# LOC652956 (55 kDa erythrocyte membrane protein) in Rattus norvegicus [Q5BK33]

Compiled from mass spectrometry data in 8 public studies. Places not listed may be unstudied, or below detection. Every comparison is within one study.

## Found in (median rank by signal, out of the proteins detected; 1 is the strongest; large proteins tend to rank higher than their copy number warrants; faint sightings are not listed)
- cerebrospinal fluid: #480 of 990 (1 study)
- right atrium: #1400 of 5700 (1 study)
- left atrium: #1500 of 5600 (1 study)
- oligodendrocyte precursor cells: #1300 of 3400 (1 study)
- thymus: #1500 of 3800 (1 study)
- right ventricle: #1800 of 5300 (1 study)
- left ventricle: #2000 of 5400 (1 study)
- neurointermediate lobe of pituitary: #2400 of 7800 (1 study)
- heart: #2500 of 6700 (1 study)
- heart left ventricle: #2000 of 3300 (1 study)
- cardiomyocytes: #2400 of 4000 (1 study)

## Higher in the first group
- 4 h after 13.5 min ischemia-reperfusion vs early time point, without preconditioning, in left ventricular myocardium of adult male Sprague-Dawley rats: 1.8x (n=8)